== Protein abundance in human bone marrow stromal cell lysates (rows 1–310 of 1554) ==

This is the whole-cell lysate of human bone marrow stromal cells, the starting material for glycosaminoglycan pull-down experiments. Bone marrow stromal cells are adherent mesenchymal cells that can give rise to bone-forming osteoblasts and produce abundant extracellular matrix.

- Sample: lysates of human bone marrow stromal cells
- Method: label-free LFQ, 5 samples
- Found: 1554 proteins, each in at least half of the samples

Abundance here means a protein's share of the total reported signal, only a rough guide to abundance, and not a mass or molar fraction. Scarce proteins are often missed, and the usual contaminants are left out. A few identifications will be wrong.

Gene name	Name	Share (ppm)
FLNA	Filamin-A	57000
ANXA2/ANXA2P2	Annexin A2	42000
AHNAK	Neuroblast differentiation-associated protein AHNAK	27000
TAGLN	Transgelin	26000
MYH9	Myosin-9	26000
ANXA5	Annexin A5	20000
EEF1A1/EEF1A1P5	Elongation factor 1-alpha 1	19000
ENO1	Alpha-enolase	19000
GAPDH	Glyceraldehyde-3-phosphate dehydrogenase	18000
PKM	Pyruvate kinase PKM	17000
TPM1	Tropomyosin 1	17000
MSN	Moesin	14000
ANXA1	Annexin A1	11000
LDHA	L-lactate dehydrogenase A chain	11000
ALDOA	Fructose-bisphosphate aldolase A	10000
HSPA5	Endoplasmic reticulum chaperone BiP	10000
ANXA6	Annexin A6	9900
TUBB	Tubulin beta chain	9400
TUBA4A	Tubulin alpha-4A chain	9300
P4HB	Protein disulfide-isomerase	8800
ACTN4	Alpha-actinin-4	8200
YWHAZ	14-3-3 protein zeta/delta	7800
VCL	Vinculin	7300
CALR	Calreticulin	7300
PLEC	Plectin	7100
TPM4	Tropomyosin 4	6800
HSPA8	Heat shock cognate 71 kDa protein	6600
TLN1	Talin-1	6600
HSP90B1	Endoplasmin	6500
HSPB1	Heat shock protein beta-1	6500
TPI1	Triosephosphate isomerase	6400
TAGLN2	Transgelin-2	6400
CTSD	Cathepsin D	6300
YWHAE	14-3-3 protein epsilon	6300
HSP90AA1	Heat shock protein HSP 90-alpha	6200
PDIA3	Protein disulfide-isomerase A3	5900
PGK1	Phosphoglycerate kinase 1	5800
FLNB	Filamin-B	5600
CFL1	Cofilin-1	5600
SERPINH1	Serpin H1	5500
GSN	Gelsolin	5400
ACTN1	Alpha-actinin-1	5100
NME2	Nucleoside diphosphate kinase B	5000
PRDX1	Peroxiredoxin-1	4700
COL1A1	Collagen alpha-1(I) chain	4700
MAP4	Microtubule-associated protein 4	4600
MYOF	Myoferlin	4400
TPM2	Beta tropomyosin isoform	4200
EEF2	Elongation factor 2	4200
CAP1	Adenylyl cyclase-associated protein 1	4000
PFN1	Profilin-1	3700
PGAM1	Phosphoglycerate mutase 1	3500
CSRP1	Cysteine and glycine-rich protein 1	3300
CNN3	Calponin-3	3300
PPIB	Peptidyl-prolyl cis-trans isomerase B	3200
VIM	Vimentin	3200
MAP1B	Microtubule-associated protein 1B	3200
DYNC1H1	Cytoplasmic dynein 1 heavy chain 1	3200
YWHAG	14-3-3 protein gamma	3100
CKAP4	Cytoskeleton-associated protein 4	3100
LASP1	LIM and SH3 domain protein 1	3000
TALDO1	Transaldolase	3000
ARHGDIA	Rho GDP-dissociation inhibitor 1	2900
CRYAB	Alpha-crystallin B chain	2900
GARS1	Glycine--tRNA ligase	2800
DPYSL2	Dihydropyrimidinase-related protein 2	2800
PPIA	Peptidyl-prolyl cis-trans isomerase A	2700
HSPA9	Stress-70 protein, mitochondrial	2700
GPI	Glucose-6-phosphate isomerase	2700
COL1A2	Collagen alpha-2(I) chain	2600
TKT	Transketolase	2600
PALLD	Palladin	2600
FSCN1	Fascin	2500
PLS3	Plastin-3	2400
IQGAP1	Ras GTPase-activating-like protein IQGAP1	2400
LDHB	L-lactate dehydrogenase B chain	2400
CALU	Calumenin	2400
CLTC	Clathrin heavy chain 1	2300
ATP5F1B	ATP synthase F(1) complex subunit beta, mitochondrial	2300
THBS1	Thrombospondin-1	2300
CD63	CD63 antigen	2200
ATP5F1A	ATP synthase F(1) complex subunit alpha, mitochondrial	2200
VCP	Transitional endoplasmic reticulum ATPase	2200
PSAT1	Phosphoserine aminotransferase	2200
RRBP1	Ribosome-binding protein 1	2200
CYB5R3	NADH-cytochrome b5 reductase 3	2100
MDH2	Malate dehydrogenase, mitochondrial	2000
WDR1	WD repeat-containing protein 1	1900
HSPD1	60 kDa heat shock protein, mitochondrial	1900
PEBP1	Phosphatidylethanolamine-binding protein 1	1900
CANX	Calnexin	1900
PDLIM5	PDZ and LIM domain protein 5	1800
CNN2	Calponin-2	1700
CAVIN1	Caveolae-associated protein 1	1700
RTN4	Reticulon-4	1700
HSP90AB1	Heat shock protein HSP 90-beta	1700
YWHAB	14-3-3 protein beta/alpha	1700
TXNRD1	Thioredoxin reductase 1, cytoplasmic	1700
BCAP31	B-cell receptor-associated protein 31	1700
NNMT	Nicotinamide N-methyltransferase	1600
PLIN3	Perilipin-3	1600
GANAB	Neutral alpha-glucosidase AB	1600
EEF1G	Elongation factor 1-gamma	1600
GDI2	Rab GDP dissociation inhibitor beta	1600
SLC25A6	ADP/ATP translocase 3	1600
CLIC4	Chloride intracellular channel protein 4	1600
G6PD	Glucose-6-phosphate 1-dehydrogenase	1600
COL12A1	Collagen alpha-1(XII) chain	1600
STAT1	Signal transducer and activator of transcription 1-alpha/beta	1600
SPTBN1	Spectrin beta chain, non-erythrocytic 1	1500
S100A11	Protein S100-A11	1500
HSPA1B/HSPA1A	Heat shock 70 kDa protein 1B	1500
UBA1	Ubiquitin-like modifier-activating enzyme 1	1500
RNH1	Ribonuclease inhibitor	1500
PGM1	Phosphoglucomutase-1	1500
SEPTIN11	Septin-11	1500
EZR	Ezrin	1400
WARS1	Tryptophan--tRNA ligase, cytoplasmic	1400
PARK7	Parkinson disease protein 7	1400
AARS1	Alanine--tRNA ligase, cytoplasmic	1400
S100A13	Protein S100-A13	1400
PDIA4	Protein disulfide-isomerase A4	1300
FLNC	Filamin-C	1300
RAB1A	Ras-related protein Rab-1A	1300
SH3BGRL3	SH3 domain-binding glutamic acid-rich-like protein 3	1300
NARS1	Asparagine--tRNA ligase, cytoplasmic	1300
DSTN	Destrin	1300
YWHAQ	14-3-3 protein theta	1300
SEPTIN7	Septin-7	1300
STIP1	Stress-induced-phosphoprotein 1	1200
SLC25A3	Solute carrier family 25 member 3	1200
ANPEP	Aminopeptidase N	1200
ITGB1	Integrin beta-1	1200
VAT1	Synaptic vesicle membrane protein VAT-1 homolog	1200
ARPC2	Actin-related protein 2/3 complex subunit 2	1200
MYL9	Myosin regulatory light polypeptide 9	1100
KTN1	Kinectin	1100
UGDH	UDP-glucose 6-dehydrogenase	1100
ANXA4	Annexin A4	1100
RPN1	Dolichyl-diphosphooligosaccharide--protein glycosyltransferase subunit 1	1100
SEPTIN9	Septin-9	1100
ALDH1L2	Mitochondrial 10-formyltetrahydrofolate dehydrogenase	1100
PRKCSH	Glucosidase 2 subunit beta	1100
CTTN	Src substrate cortactin	1100
GNB1	Guanine nucleotide-binding protein G(I)/G(S)/G(T) subunit beta-1	1000
EEF1D	Elongation factor 1-delta	1000
YWHAH	14-3-3 protein eta	1000
FN1	Fibronectin	1000
EHD2	EH domain-containing protein 2	1000
LAMP1	Lysosome-associated membrane glycoprotein 1	1000
RPS3A	Small ribosomal subunit protein eS1	1000
EIF4A1	Eukaryotic initiation factor 4A-I	1000
SND1	Staphylococcal nuclease domain-containing protein 1	1000
EEA1	Early endosome antigen 1	1000
GSTP1	Glutathione S-transferase P	1000
RPS4X	Small ribosomal subunit protein eS4, X isoform	1000
PYGB	Glycogen phosphorylase, brain form	980
AK1	Adenylate kinase isoenzyme 1	960
FHL2	Four and a half LIM domains protein 2	950
RAP1B/RAP1BL	Ras-related protein Rap-1b	950
PDIA6	Protein disulfide-isomerase A6	940
ACTR2	Actin-related protein 2	930
NQO1	NAD(P)H dehydrogenase [quinone] 1	930
CCT8	T-complex protein 1 subunit theta	920
PRDX2	Peroxiredoxin-2	920
HYOU1	Hypoxia up-regulated protein 1	900
UGP2	UTP--glucose-1-phosphate uridylyltransferase	900
CAPZB	F-actin-capping protein subunit beta	900
LRP1	Prolow-density lipoprotein receptor-related protein 1	890
DPYSL3	Dihydropyrimidinase-related protein 3	890
CLIC1	Chloride intracellular channel protein 1	890
NPM1	Nucleophosmin	880
HADHA	Trifunctional enzyme subunit alpha, mitochondrial	870
GLUD1/GLUD2	Glutamate dehydrogenase 1, mitochondrial	870
AP3B1	AP-3 complex subunit beta-1	860
HSPA4	Heat shock 70 kDa protein 4	860
NIBAN2	Protein Niban 2	860
RPS19	Small ribosomal subunit protein eS19	850
CCT3	T-complex protein 1 subunit gamma	850
FERMT2	Fermitin family homolog 2	840
CD44	CD44 antigen	830
ATP1A1	Sodium/potassium-transporting ATPase subunit alpha-1	830
UCHL1	Ubiquitin carboxyl-terminal hydrolase isozyme L1	830
SEC22B	Vesicle-trafficking protein SEC22b	830
FKBP10	Peptidyl-prolyl cis-trans isomerase FKBP10	820
HK1	Hexokinase-1	820
MDH1	Malate dehydrogenase, cytoplasmic	810
ACLY	ATP-citrate synthase	800
TPD52L2	Tumor protein D54	800
AHCY	Adenosylhomocysteinase	800
KIF5B	Kinesin-1 heavy chain	790
RPL12	Large ribosomal subunit protein uL11	790
P4HA1	Prolyl 4-hydroxylase subunit alpha-1	790
ZYX	Zyxin	790
RAN	GTP-binding nuclear protein Ran	780
MARCKS	Myristoylated alanine-rich C-kinase substrate	770
EPRS1	Bifunctional glutamate/proline--tRNA ligase	770
IDH1	Isocitrate dehydrogenase [NADP] cytoplasmic	770
NCL	Nucleolin	770
CCT4	T-complex protein 1 subunit delta	760
PDCD6IP	Programmed cell death 6-interacting protein	760
CCT2	T-complex protein 1 subunit beta	760
YARS1	Tyrosine--tRNA ligase, cytoplasmic	760
EDIL3	EGF-like repeat and discoidin I-like domain-containing protein 3	740
RPS9	Small ribosomal subunit protein uS4	730
VDAC1	Non-selective voltage-gated ion channel VDAC1	720
PPP2R1A	Serine/threonine-protein phosphatase 2A 65 kDa regulatory subunit A alpha isoform	720
RAC1	Ras-related C3 botulinum toxin substrate 1	720
GSS	Glutathione synthetase	720
TUBB3	Tubulin beta-3 chain	720
KPNB1	Importin subunit beta-1	710
COTL1	Coactosin-like protein	710
GBE1	1,4-alpha-glucan-branching enzyme	700
EPHX1	Epoxide hydrolase 1	700
REEP5	Receptor expression-enhancing protein 5	690
ARHGAP1	Rho GTPase-activating protein 1	690
RPL8	Large ribosomal subunit protein uL2	680
RPL6	Large ribosomal subunit protein eL6	680
RPS18	Small ribosomal subunit protein uS13	670
PRDX6	Peroxiredoxin-6	670
MVP	Major vault protein	670
CAPN2	Calpain-2 catalytic subunit	660
RPS27A/UBC	Ubiquitin-ribosomal protein eS31 fusion protein	660
CAND1	Cullin-associated NEDD8-dissociated protein 1	660
COPB2	Coatomer subunit beta'	650
RHOA	Transforming protein RhoA	650
TARS1	Threonine--tRNA ligase 1, cytoplasmic	650
TXNDC5	Thioredoxin domain-containing protein 5	650
RPL13	Large ribosomal subunit protein eL13	650
PSMA3	Proteasome subunit alpha type-3	650
RPLP0/RPLP0P6	Large ribosomal subunit protein uL10	650
HDLBP	Vigilin	640
PHGDH	D-3-phosphoglycerate dehydrogenase	640
RPS3	Small ribosomal subunit protein uS3	640
CSPG4	Chondroitin sulfate proteoglycan 4	640
HADHB	Trifunctional enzyme subunit beta, mitochondrial	640
MYO1C	Unconventional myosin-Ic	630
ARPC3	Actin-related protein 2/3 complex subunit 3	630
EIF5A	Eukaryotic translation initiation factor 5A-1	620
ADH5	Alcohol dehydrogenase class-3	620
PGD	6-phosphogluconate dehydrogenase, decarboxylating	610
SCARB2	Lysosome membrane protein 2	610
ATP2B4	Plasma membrane calcium-transporting ATPase 4	610
RAB7A	Ras-related protein Rab-7a	610
ACTR3	Actin-related protein 3	610
PSMA1	Proteasome subunit alpha type-1	610
RPL35	Large ribosomal subunit protein uL29	600
COPG1	Coatomer subunit gamma-1	600
DBNL	Drebrin-like protein	600
S100A6	Protein S100-A6	600
RPL26	Large ribosomal subunit protein uL24	600
AKAP12	A-kinase anchor protein 12	600
USP5	Ubiquitin carboxyl-terminal hydrolase 5	590
CTNNA1	Catenin alpha-1	590
ATP6V1A	V-type proton ATPase catalytic subunit A	590
ATP5PB	ATP synthase peripheral stalk subunit b, mitochondrial	580
P4HA2	Prolyl 4-hydroxylase subunit alpha-2	580
AKR1B1	Aldo-keto reductase family 1 member B1	580
ARPC4	Actin-related protein 2/3 complex subunit 4	580
CRIP2	Cysteine-rich protein 2	580
RPS10		580
RPS5	Small ribosomal subunit protein uS7	580
CKB	Creatine kinase B-type	570
MFGE8	Lactadherin	570
RPL3	Large ribosomal subunit protein uL3	570
CCT5	T-complex protein 1 subunit epsilon	570
RDX	Radixin	570
EIF4H	Eukaryotic translation initiation factor 4H	570
ST13/ST13P5/ST13P4	Hsc70-interacting protein	560
ANXA7	Annexin A7	560
ARPC1B	Actin-related protein 2/3 complex subunit 1B	560
RPL5	Large ribosomal subunit protein uL18	560
CAV1	Caveolin-1	560
RPL28	Large ribosomal subunit protein eL28	560
ITGAV	Integrin alpha-V	540
FKBP9	Peptidyl-prolyl cis-trans isomerase FKBP9	540
RAD23B	UV excision repair protein RAD23 homolog B	540
GAA	Lysosomal alpha-glucosidase	540
GBA1	Lysosomal acid glucosylceramidase	540
CDC42	Cell division control protein 42 homolog	530
RPS2	Small ribosomal subunit protein uS5	530
PSMD2	26S proteasome non-ATPase regulatory subunit 2	530
PSMA7	Proteasome subunit alpha type-7	530
AP2B1	AP-2 complex subunit beta	530
COPB1	Coatomer subunit beta	530
RPL4	Large ribosomal subunit protein uL4	530
ARF1/ARF3	ADP-ribosylation factor 1	530
AHNAK2	Protein AHNAK2	530
KCTD12	BTB/POZ domain-containing protein KCTD12	520
SEC31A	Protein transport protein Sec31A	520
CCT6A	T-complex protein 1 subunit zeta	520
LRRC59	Leucine-rich repeat-containing protein 59	520
ARCN1	Coatomer subunit delta	520
LAMP2	Lysosome-associated membrane glycoprotein 2	510
CYCS	Cytochrome c	510
CTSB	Cathepsin B	490
HNRNPK	Heterogeneous nuclear ribonucleoprotein K	490
FHL1	Four and a half LIM domains 1	490
RPL7A	Large ribosomal subunit protein eL8	490
MAPK1	Mitogen-activated protein kinase 1	490
ACADVL	Very long-chain specific acyl-CoA dehydrogenase, mitochondrial	490
CAPZA1	F-actin-capping protein subunit alpha-1	480
MYDGF	Myeloid-derived growth factor	480
ARF4	ADP-ribosylation factor 4	480
GSTO1	Glutathione S-transferase omega-1	480
GLS	Glutaminase kidney isoform, mitochondrial	480
ECH1	Delta(3,5)-Delta(2,4)-dienoyl-CoA isomerase, mitochondrial	480
TUBB6	Tubulin beta-6 chain	470
SOD1	Superoxide dismutase [Cu-Zn]	470
RPL23A	Large ribosomal subunit protein uL23	470

Actin-binding and contractile proteins typical of adherent mesenchymal cells lead the list: filamin A, transgelin, non-muscle myosin-9 and tropomyosins, alongside annexins A2, A5, A1 and A6. Glycolytic enzymes, ER chaperones, and the collagen chaperone serpin H1 with type I collagen also rank high, fitting matrix-producing stromal cells. Values are each protein's share of the summed protein signal in the lysate, not absolute amounts.